Oryza sativa LOC_Os03g44900 Not1 N-terminal domain, CCR4-Not complex component family protein, expressed

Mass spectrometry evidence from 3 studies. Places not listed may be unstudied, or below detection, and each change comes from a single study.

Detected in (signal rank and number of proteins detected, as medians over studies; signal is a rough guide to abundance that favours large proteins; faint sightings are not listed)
leaf (Oryza sativa with Magnaporthe oryzae) — #1600 of 2300 (1 study)
shoot — #2400 of 4300 (1 study)
leaf — #2500 of 4500 (2 studies, 1800 to 3300)
shoot (Oryza sativa with Rhizoctonia solani) — #2500 of 4300 (1 study)